ESR1 (Estrogen receptor), Homo sapiens

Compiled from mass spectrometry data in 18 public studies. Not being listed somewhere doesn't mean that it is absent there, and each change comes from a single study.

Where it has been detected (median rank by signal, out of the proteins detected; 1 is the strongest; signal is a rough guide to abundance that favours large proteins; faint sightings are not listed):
  ovarian carcinoma | #2100 of 4400 (1 study)
  luminal progenitor cells | #2800 of 5800 (1 study)
  breast | #3500 of 5900 (1 study)
  MCF-7 cells | #4400 of 7800 (5 studies, 2400 to 5000)

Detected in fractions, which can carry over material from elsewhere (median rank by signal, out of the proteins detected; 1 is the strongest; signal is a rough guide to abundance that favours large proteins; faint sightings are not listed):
  BLaER1 cells, chromatin | #1400 of 4800 (1 study)

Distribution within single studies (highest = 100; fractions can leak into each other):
  MCF7 cells 100, LCC2 cells 49, HCC70 cells 20, HCC1569 cells 15, down to HCC1187 cells 10
  MCF7 cells 100, T47D cells 58, CAL-51 cells 16, HCC1419 cells 15, down to BT-20 cells 9

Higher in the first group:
  human MCF-7 breast cancer cells FACS-sorted from 3D spheroids; co-culture with neural progenitor cells vs spheroids alone: 3.4× (n=4)
  human MCF7 breast cancer cells; long-term estrogen-deprived (LTED) vs parental, both serum-starved and unstimulated: 5.2× (n=3)
  human MCF7 breast cancer cells; long-term estrogen-deprived (LTED) cells in their own estrogen-free medium vs parental cells in normal medium: 8.6× (n=3)
  human MCF7 breast cancer cells; tamoxifen-resistant (TAMR) cells with 4-hydroxytamoxifen vs parental cells in normal medium: 3.1× (n=3)
  human MCF7 breast cancer cells; long-term estrogen deprivation vs parental regular medium: 11× (n=3)

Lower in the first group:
  chromatin fraction of human BLaER1 cells; 24 h after induction vs uninduced, both DMSO vehicle: 3.1× (n=3)
  laser-microdissected epithelial cells from human fallopian tube lesions and high-grade serous carcinoma; invasive carcinoma vs FOXJ1-negative epithelium: 2.1× (n=6)

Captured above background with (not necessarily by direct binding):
  anti-ERα RIME pull-downs from human HepG2 cells stably expressing wild-type ERα vs IgG control RIME pull-downs from human HepG2 cells stably expressing ERα; ERα pull-down vs IgG control, wild-type ERα vehicle: quantified only in WT vehicle (n=2)
  anti-ERalpha chromatin immunoprecipitates from human MCF-7 cells vs anti-IgG chromatin immunoprecipitates from human MCF-7 cells; ERalpha ChIP vs IgG control: 320× (n=3)
  anti-Flag BAR pull-downs from human MCF7-Tet-Off cells with inducible ERα-Flag; ERα-Flag BAR without doxycycline vs with doxycycline (ERα-Flag silenced): 43× (n=3)
  RIME pull-downs from human MCF-7 cells; TRIM24 pull-down vs IgG: quantified only in MCF-7 TRIM24 (n=4)
  RIME pull-downs from human MCF-7 cells; ERα pull-down vs IgG, both DMSO-treated: 27× (n=4)
  RIME pull-downs from human MCF-7 cells; ERα pull-down vs IgG, both dTRIM24-treated: 38× (n=4)
  RIME pull-downs from human MCF7 cells; anti-ER pull-down vs rabbit IgG, both DMSO-treated: 110× (n=4)
  RIME pull-downs from human MCF7 cells; anti-ER pull-down vs rabbit IgG, both Nutlin-treated: 270× (n=4)

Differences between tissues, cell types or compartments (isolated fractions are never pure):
  laser-microdissected epithelial cells from human fallopian tube lesions and high-grade serous carcinoma; FOXJ1-positive vs FOXJ1-negative epithelium: 2× lower (n=25)